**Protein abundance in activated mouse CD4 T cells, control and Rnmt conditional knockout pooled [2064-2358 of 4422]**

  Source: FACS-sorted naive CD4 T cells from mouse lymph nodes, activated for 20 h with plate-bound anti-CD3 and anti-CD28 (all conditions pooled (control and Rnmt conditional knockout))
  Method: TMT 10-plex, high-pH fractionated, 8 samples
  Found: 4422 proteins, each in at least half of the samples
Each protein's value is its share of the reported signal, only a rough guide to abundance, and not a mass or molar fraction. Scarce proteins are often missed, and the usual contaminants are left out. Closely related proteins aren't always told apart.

Sod1 (Superoxide dismutase [Cu-Zn]): 120 ppm; Cdc123 (Translation initiation factor eIF2 assembly protein): 120 ppm; Rin3 (Ras and Rab interactor 3): 120 ppm; Enoph1 (Enolase-phosphatase E1): 120 ppm; Emb (Embigin): 120 ppm; Dtd1 (D-aminoacyl-tRNA deacylase 1): 120 ppm; Fxr2 (RNA-binding protein FXR2): 120 ppm; Vamp3/Vamp1 (Vesicle-associated membrane protein 3): 120 ppm.
Ndufs5 (NADH dehydrogenase [ubiquinone] iron-sulfur protein 5): 120 ppm; Fto (Alpha-ketoglutarate-dependent dioxygenase FTO): 120 ppm; Abhd16a (Phosphatidylserine lipase ABHD16A): 120 ppm; Samsn1 (SAM domain-containing protein SAMSN-1): 120 ppm; Dcp1a (mRNA-decapping enzyme 1A): 120 ppm; Sirt2 (NAD-dependent protein deacetylase sirtuin-2): 120 ppm; Tmed10 (Transmembrane emp24 domain-containing protein 10): 120 ppm; Babam1 (BRISC and BRCA1-A complex member 1): 120 ppm.
Hmgcl (Hydroxymethylglutaryl-CoA lyase, mitochondrial): 120 ppm; Usp1 (Ubiquitin carboxyl-terminal hydrolase 1): 120 ppm; Dcaf7 (DDB1- and CUL4-associated factor 7): 120 ppm; Polr1f (DNA-directed RNA polymerase I subunit RPA43): 120 ppm; Traf3ip3 (TRAF3-interacting JNK-activating modulator): 120 ppm; Trmt2a (tRNA (uracil-5-)-methyltransferase homolog A): 120 ppm; Papolg (Poly(A) polymerase gamma): 120 ppm; Ube2j1 (Ubiquitin-conjugating enzyme E2 J1): 120 ppm.
Mettl14 (N(6)-adenosine-methyltransferase non-catalytic subunit METTL14): 120 ppm; Knop1 (Lysine-rich nucleolar protein 1): 120 ppm; Erlin1 (Erlin-1): 120 ppm; Ctps1 (CTP synthase 1): 120 ppm; Fhod1 (FH1/FH2 domain-containing protein 1): 120 ppm; Keap1 (Kelch-like ECH-associated protein 1): 120 ppm; Surf2 (Surfeit locus protein 2): 120 ppm; Cstf2 (Cleavage stimulation factor subunit 2): 120 ppm.
Paxbp1 (PAX3- and PAX7-binding protein 1): 120 ppm; Tomm70 (Mitochondrial import receptor subunit TOM70): 120 ppm; Csnk2a2 (Casein kinase II subunit alpha'): 120 ppm; Pacsin2 (Protein kinase C and casein kinase substrate in neurons protein 2): 120 ppm; Pdcl3 (Phosducin-like protein 3): 120 ppm; Rps6ka5 (Ribosomal protein S6 kinase alpha-5): 120 ppm; Timm17b (Mitochondrial import inner membrane translocase subunit Tim17-B): 120 ppm; Pcm1 (Pericentriolar material 1 protein): 120 ppm.
Mnat1 (CDK-activating kinase assembly factor MAT1): 120 ppm; Taf5l (TAF5-like RNA polymerase II p300/CBP-associated factor-associated factor 65 kDa subunit 5L): 120 ppm; Ecpas (Proteasome adapter and scaffold protein ECM29): 120 ppm; Neil1 (Endonuclease 8-like 1): 120 ppm; Ctps2 (CTP synthase 2): 120 ppm; Mki67 (Proliferation marker protein Ki-67): 120 ppm; Nol11 (Nucleolar protein 11): 120 ppm; Lonp2 (Lon protease homolog 2, peroxisomal): 120 ppm.
Lsm11 (U7 snRNA-associated Sm-like protein LSm11): 120 ppm; Ppil2 (RING-type E3 ubiquitin-protein ligase PPIL2): 120 ppm; Ccdc43 (Coiled-coil domain-containing protein 43): 120 ppm; Smyd5 (Protein-lysine N-trimethyltransferase SMYD5): 120 ppm; Sla (Src-like-adapter): 120 ppm; Pip5k1a (Phosphatidylinositol 4-phosphate 5-kinase type-1 alpha): 120 ppm; Atp2b1 (Plasma membrane calcium-transporting ATPase 1): 120 ppm; Slc7a5 (Large neutral amino acids transporter small subunit 1): 120 ppm.
Uck1 (Uridine-cytidine kinase 1): 120 ppm; Rexo4 (RNA exonuclease 4): 120 ppm; Acy1 (Aminoacylase-1): 120 ppm; Snx9 (Sorting nexin-9): 120 ppm; Pdlim2 (PDZ and LIM domain protein 2): 120 ppm; Vrk1 (Serine/threonine-protein kinase VRK1): 120 ppm; Tsen54 (tRNA-splicing endonuclease subunit Sen54): 120 ppm; Dennd2d (DENN domain-containing protein 2D): 120 ppm.
Tbl2 (Transducin beta-like protein 2): 120 ppm; Taf6 (Transcription initiation factor TFIID subunit 6): 120 ppm; Senp7 (Sentrin-specific protease 7): 120 ppm; Ambra1 (Activating molecule in BECN1-regulated autophagy protein 1): 120 ppm; Aldh2 (Aldehyde dehydrogenase, mitochondrial): 120 ppm; Ep300 (Histone acetyltransferase p300): 120 ppm; Qki (KH domain-containing RNA-binding protein QKI): 120 ppm; Scyl1 (N-terminal kinase-like protein): 120 ppm.
Trmt61a (tRNA (adenine(58)-N(1))-methyltransferase catalytic subunit TRMT61A): 120 ppm; Vps52 (Vacuolar protein sorting-associated protein 52 homolog): 120 ppm; Arrb2 (Beta-arrestin-2): 120 ppm; Nhlrc2 (NHL repeat-containing protein 2): 120 ppm; Slbp (Histone RNA hairpin-binding protein): 120 ppm; Usp36 (Ubiquitin carboxyl-terminal hydrolase 36): 120 ppm; Pik3c3 (Phosphatidylinositol 3-kinase catalytic subunit type 3): 120 ppm; Ppm1h (Protein phosphatase 1H): 120 ppm.
Cfdp1 (Craniofacial development protein 1): 120 ppm; Ung (Uracil-DNA glycosylase): 120 ppm; Psmd11 (26S proteasome non-ATPase regulatory subunit 11): 120 ppm; Gpx4 (Phospholipid hydroperoxide glutathione peroxidase GPX4): 120 ppm; Ap3d1 (AP-3 complex subunit delta-1): 120 ppm; Ccs (Copper chaperone for superoxide dismutase): 120 ppm; Gtf3c5 (General transcription factor 3C polypeptide 5): 120 ppm; Wdr76 (WD repeat-containing protein 76): 120 ppm.
Dimt1 (Dimethyladenosine transferase): 120 ppm; Sh2d3c (SH2 domain-containing protein 3C): 120 ppm; Slc27a4 (Long-chain fatty acid transport protein 4): 120 ppm; Prdx3 (Thioredoxin-dependent peroxide reductase, mitochondrial): 120 ppm; Tbc1d10c (Carabin): 120 ppm; Nsd3 (Histone-lysine N-methyltransferase NSD3): 120 ppm; Bcl2l1 (Bcl-2-like protein 1): 120 ppm; Thumpd1 (THUMP domain-containing protein 1): 120 ppm.
Bcat1 (Branched-chain-amino-acid aminotransferase, cytosolic): 120 ppm; Tkfc (Triokinase/FMN cyclase): 120 ppm; Rfc3 (Replication factor C subunit 3): 120 ppm; Trappc5 (Trafficking protein particle complex subunit 5): 120 ppm; Inpp4b (Type II inositol 3,4-bisphosphate 4-phosphatase): 120 ppm; Abcb7 (Iron-sulfur clusters transporter ABCB7, mitochondrial): 120 ppm; Zcchc8 (Zinc finger CCHC domain-containing protein 8): 120 ppm; Mboat7 (Membrane-bound acylglycerophosphatidylinositol O-acyltransferase MBOAT7): 120 ppm.
Fam76b (Protein FAM76B): 120 ppm; Chtop (Chromatin target of PRMT1 protein): 120 ppm; Crkl (Crk-like protein): 120 ppm; Rdh14 (Retinol dehydrogenase 14): 120 ppm; Tpm1 (Tropomyosin alpha-1 chain): 120 ppm; Strap (Serine-threonine kinase receptor-associated protein): 120 ppm; Necap2 (Adaptin ear-binding coat-associated protein 2): 120 ppm; Ubl5 (Ubiquitin-like protein 5): 120 ppm.
Tmx1 (Thioredoxin-related transmembrane protein 1): 120 ppm; Dpp4 (Dipeptidyl peptidase 4): 120 ppm; Sqstm1 (Sequestosome-1): 120 ppm; Ykt6 (Synaptobrevin homolog YKT6): 120 ppm; Cd3d (T-cell surface glycoprotein CD3 delta chain): 120 ppm; Rbm12b2 (RNA-binding protein 12B-B): 120 ppm; Klc1 (Kinesin light chain 1): 120 ppm; Ccnt1 (Cyclin-T1): 120 ppm.
Ankle2 (Ankyrin repeat and LEM domain-containing protein 2): 120 ppm; Msra (Mitochondrial peptide methionine sulfoxide reductase): 120 ppm; Sars2 (Serine--tRNA ligase, mitochondrial): 120 ppm; Auh (Methylglutaconyl-CoA hydratase, mitochondrial): 120 ppm; Hspbap1 (HSPB1-associated protein 1): 120 ppm; Cdkal1 (Threonylcarbamoyladenosine tRNA methylthiotransferase): 120 ppm; Pkn1 (Serine/threonine-protein kinase N1): 120 ppm; Papss1 (Bifunctional 3'-phosphoadenosine 5'-phosphosulfate synthase 1): 120 ppm.
Aars2 (Alanine--tRNA ligase, mitochondrial): 120 ppm; Aip (AH receptor-interacting protein): 120 ppm; Psmb3 (Proteasome subunit beta type-3): 120 ppm; Vav3 (Guanine nucleotide exchange factor VAV3): 120 ppm; Polr2c (DNA-directed RNA polymerase II subunit RPB3): 110 ppm; Vti1b (Vesicle transport through interaction with t-SNAREs homolog 1B): 110 ppm; Macrod1 (ADP-ribose glycohydrolase MACROD1): 110 ppm; Pak1ip1 (p21-activated protein kinase-interacting protein 1): 110 ppm.
Rpl7l1 (Large ribosomal subunit protein uL30-like 1): 110 ppm; Rps19bp1 (Active regulator of SIRT1): 110 ppm; Kansl3 (KAT8 regulatory NSL complex subunit 3): 110 ppm; Spty2d1 (Protein SPT2 homolog): 110 ppm; Amfr (E3 ubiquitin-protein ligase AMFR): 110 ppm; Mfap1 (Microfibrillar-associated protein 1): 110 ppm; Psmb9 (Proteasome subunit beta type-9): 110 ppm; Sdf2 (Stromal cell-derived factor 2): 110 ppm.
Abcb1b/Abcb1a (ATP-dependent translocase ABCB1): 110 ppm; Qtrt1 (Queuine tRNA-ribosyltransferase catalytic subunit 1): 110 ppm; Ranbp10 (Ran-binding protein 10): 110 ppm; Arl8b (ADP-ribosylation factor-like protein 8B): 110 ppm; Dohh (Deoxyhypusine hydroxylase): 110 ppm; Sh3glb2 (Endophilin-B2): 110 ppm; Dffa (DNA fragmentation factor subunit alpha): 110 ppm; Slfn5 (Schlafen family member 5): 110 ppm.
Brd4 (Bromodomain-containing protein 4): 110 ppm; Il2ra (Interleukin-2 receptor subunit alpha): 110 ppm; Acsl5 (Long-chain-fatty-acid--CoA ligase 5): 110 ppm; Akr7a2 (Aflatoxin B1 aldehyde reductase member 2): 110 ppm; Bet1l (BET1-like protein): 110 ppm; Mrpl9 (Large ribosomal subunit protein bL9m): 110 ppm; Ddx20 (Probable ATP-dependent RNA helicase DDX20): 110 ppm; Map7d1 (MAP7 domain-containing protein 1): 110 ppm.
Clk3 (Dual specificity protein kinase CLK3): 110 ppm; Ivd (Isovaleryl-CoA dehydrogenase, mitochondrial): 110 ppm; Gde1 (Glycerophosphodiester phosphodiesterase 1): 110 ppm; Nelfcd (Negative elongation factor D): 110 ppm; Snap47 (Synaptosomal-associated protein 47): 110 ppm; Gmppb (Mannose-1-phosphate guanylyltransferase catalytic subunit beta): 110 ppm; Ccdc174 (Coiled-coil domain-containing protein 174): 110 ppm; Ada (Adenosine deaminase): 110 ppm.
Phf1 (PHD finger protein 1): 110 ppm; Camk4 (Calcium/calmodulin-dependent protein kinase type IV): 110 ppm; Rab10 (Ras-related protein Rab-10): 110 ppm; Rcsd1 (CapZ-interacting protein): 110 ppm; Atg7 (Ubiquitin-like modifier-activating enzyme ATG7): 110 ppm; E2f4 (Transcription factor E2F4): 110 ppm; Arpc5 (Actin-related protein 2/3 complex subunit 5): 110 ppm; Mrpl22 (Large ribosomal subunit protein uL22m): 110 ppm.
Gcc2 (GRIP and coiled-coil domain-containing protein 2): 110 ppm; Rnaseh2a (Ribonuclease H2 subunit A): 110 ppm; Anp32e (Acidic leucine-rich nuclear phosphoprotein 32 family member E): 110 ppm; Mmtag2 (Multiple myeloma tumor-associated protein 2 homolog): 110 ppm; Map3k3 (Mitogen-activated protein kinase kinase kinase 3): 110 ppm; Nmd3 (60S ribosomal export protein NMD3): 110 ppm; Armc6 (Armadillo repeat-containing protein 6): 110 ppm; Slc30a7 (Zinc transporter 7): 110 ppm.
Camk1d (Calcium/calmodulin-dependent protein kinase type 1D): 110 ppm; Cacybp (Calcyclin-binding protein): 110 ppm; Ralbp1 (RalA-binding protein 1): 110 ppm; Atp5po (ATP synthase peripheral stalk subunit OSCP, mitochondrial): 110 ppm; Myd88 (Myeloid differentiation primary response protein MyD88): 110 ppm; Trmt5 (tRNA (guanine(37)-N(1))-methyltransferase): 110 ppm; Bclaf3 (BCLAF1 and THRAP3 family member 3): 110 ppm; Iah1 (Isoamyl acetate-hydrolyzing esterase 1 homolog): 110 ppm.
Arpc3 (Actin-related protein 2/3 complex subunit 3): 110 ppm; Hsd17b8 ((3R)-3-hydroxyacyl-CoA dehydrogenase): 110 ppm; Rhot1 (Mitochondrial Rho GTPase 1): 110 ppm; Taco1 (Translational activator of cytochrome c oxidase 1): 110 ppm; Inpp4a (Inositol polyphosphate-4-phosphatase type I A): 110 ppm; Rbl2 (Retinoblastoma-like protein 2): 110 ppm; Leng8 (Leukocyte receptor cluster member 8 homolog): 110 ppm; Nelfe (Negative elongation factor E): 110 ppm.
Hibch (3-hydroxyisobutyryl-CoA hydrolase, mitochondrial): 110 ppm; B3galt6 (Beta-1,3-galactosyltransferase 6): 110 ppm; Ube2z (Ubiquitin-conjugating enzyme E2 Z): 110 ppm; Rnf126 (E3 ubiquitin-protein ligase RNF126): 110 ppm; Mrpl4 (Large ribosomal subunit protein uL4m): 110 ppm; Lactb2 (Endoribonuclease LACTB2): 110 ppm; Aldh4a1 (Delta-1-pyrroline-5-carboxylate dehydrogenase, mitochondrial): 110 ppm; Nr2c2 (Nuclear receptor subfamily 2 group C member 2): 110 ppm.
Bnip1 (Vesicle transport protein SEC20): 110 ppm; Cryzl1 (Quinone oxidoreductase-like protein 1): 110 ppm; Acaa1a/Acaa1b (3-ketoacyl-CoA thiolase A, peroxisomal): 110 ppm; Dnajc10 (DnaJ homolog subfamily C member 10): 110 ppm; Brd7 (Bromodomain-containing protein 7): 110 ppm; Gpd1l (Glycerol-3-phosphate dehydrogenase 1-like protein): 110 ppm; Pdcd1 (Programmed cell death protein 1): 110 ppm; Supv3l1 (ATP-dependent RNA helicase SUPV3L1, mitochondrial): 110 ppm.
Galnt7 (N-acetylgalactosaminyltransferase 7): 110 ppm; Txndc17 (Thioredoxin domain-containing protein 17): 110 ppm; Fam114a2 (Protein FAM114A2): 110 ppm; Cwc25 (Pre-mRNA-splicing factor CWC25 homolog): 110 ppm; Cdca7l (Cell division cycle-associated 7-like protein): 110 ppm; Cggbp1 (CGG triplet repeat-binding protein 1): 110 ppm; Nsa2 (Ribosome biogenesis protein NSA2 homolog): 110 ppm; Thy1 (Thy-1 membrane glycoprotein): 110 ppm.
Gtf3c2 (General transcription factor 3C polypeptide 2): 110 ppm; Hira (Protein HIRA): 110 ppm; Hax1 (HCLS1-associated protein X-1): 110 ppm; Prpf38b (Pre-mRNA-splicing factor 38B): 110 ppm; Prr14 (Proline-rich protein 14): 110 ppm; Eif2a (Eukaryotic translation initiation factor 2A): 110 ppm; Noc3l (Nucleolar complex protein 3 homolog): 110 ppm; Aimp1 (Aminoacyl tRNA synthase complex-interacting multifunctional protein 1): 110 ppm.
Ssr3 (Translocon-associated protein subunit gamma): 110 ppm; Ccdc47 (PAT complex subunit CCDC47): 110 ppm; Ercc2 (General transcription and DNA repair factor IIH helicase subunit XPD): 110 ppm; Ints2 (Integrator complex subunit 2): 110 ppm; Mafk/Mafg (Transcription factor MafK): 110 ppm; Relb (Transcription factor RelB): 110 ppm; Rad23b (UV excision repair protein RAD23 homolog B): 110 ppm; Ehd4 (EH domain-containing protein 4): 110 ppm.
Trappc10 (Trafficking protein particle complex subunit 10): 110 ppm; Nkap/Nkapl (NF-kappa-B-activating protein): 110 ppm; Acsf2 (Medium-chain acyl-CoA ligase ACSF2, mitochondrial): 110 ppm; Gnl3l (Guanine nucleotide-binding protein-like 3-like protein): 110 ppm; Abtb1 (Ankyrin repeat and BTB/POZ domain-containing protein 1): 110 ppm; Snap29 (Synaptosomal-associated protein 29): 110 ppm; L2hgdh (L-2-hydroxyglutarate dehydrogenase, mitochondrial): 110 ppm; Get4 (Golgi to ER traffic protein 4 homolog): 110 ppm.
Btbd1 (BTB/POZ domain-containing protein 1): 110 ppm; Srsf9 (Serine/arginine-rich splicing factor 9): 110 ppm; Eif4a2 (Eukaryotic initiation factor 4A-II): 110 ppm; Ccdc97 (Coiled-coil domain-containing protein 97): 110 ppm; Sqor (Sulfide:quinone oxidoreductase, mitochondrial): 110 ppm; Numb (Protein numb homolog): 110 ppm; Daxx (Death domain-associated protein 6): 110 ppm; Hook1 (Protein Hook homolog 1): 110 ppm.
Gnpnat1 (Glucosamine 6-phosphate N-acetyltransferase): 110 ppm; Phf14 (PHD finger protein 14): 110 ppm; Slc44a2 (Choline transporter-like protein 2): 110 ppm; Pebp1 (Phosphatidylethanolamine-binding protein 1): 110 ppm; Mdc1 (Mediator of DNA damage checkpoint protein 1): 110 ppm; Golga7 (Golgin subfamily A member 7): 110 ppm; Pank4 (4'-phosphopantetheine phosphatase): 110 ppm; Ifih1 (Interferon-induced helicase C domain-containing protein 1): 110 ppm.
Sptlc1 (Serine palmitoyltransferase 1): 110 ppm; Tmx4 (Thioredoxin-related transmembrane protein 4): 110 ppm; Rpl37 (Large ribosomal subunit protein eL37): 110 ppm; Lemd3 (Inner nuclear membrane protein Man1): 110 ppm; Zmynd11 (Zinc finger MYND domain-containing protein 11): 110 ppm; Ago1 (Protein argonaute-1): 110 ppm; Ctdspl2 (CTD small phosphatase-like protein 2): 110 ppm; Aspscr1 (Tether containing UBX domain for GLUT4): 110 ppm.
Gcc1 (GRIP and coiled-coil domain-containing protein 1): 110 ppm; Ddx52 (Probable ATP-dependent RNA helicase DDX52): 100 ppm; Map3k7 (Mitogen-activated protein kinase kinase kinase 7): 100 ppm; Trim21 (E3 ubiquitin-protein ligase TRIM21): 100 ppm; Gne (Bifunctional UDP-N-acetylglucosamine 2-epimerase/N-acetylmannosamine kinase): 100 ppm; Chd7 (Chromodomain-helicase-DNA-binding protein 7): 100 ppm; Ctu1 (Cytoplasmic tRNA 2-thiolation protein 1): 100 ppm; Odr4 (Protein odr-4 homolog): 100 ppm.
Men1 (Menin): 100 ppm; Smyd2 (N-lysine methyltransferase SMYD2): 100 ppm; Pgam1 (Phosphoglycerate mutase 1): 100 ppm; Exoc5 (Exocyst complex component 5): 100 ppm; Stk4 (Serine/threonine-protein kinase 4): 100 ppm; Kmt2b (Histone-lysine N-methyltransferase 2B): 100 ppm; Coasy (Bifunctional coenzyme A synthase): 100 ppm; Usp8 (Ubiquitin carboxyl-terminal hydrolase 8): 100 ppm.
Tradd (Tumor necrosis factor receptor type 1-associated DEATH domain protein): 100 ppm; Ctsb (Cathepsin B): 100 ppm; Adrm1 (Proteasomal ubiquitin receptor ADRM1): 100 ppm; Rpap1 (RNA polymerase II-associated protein 1): 100 ppm; Rsl1d1 (Ribosomal L1 domain-containing protein 1): 100 ppm; Cog2 (Conserved oligomeric Golgi complex subunit 2): 100 ppm; Pold2 (DNA polymerase delta subunit 2): 100 ppm.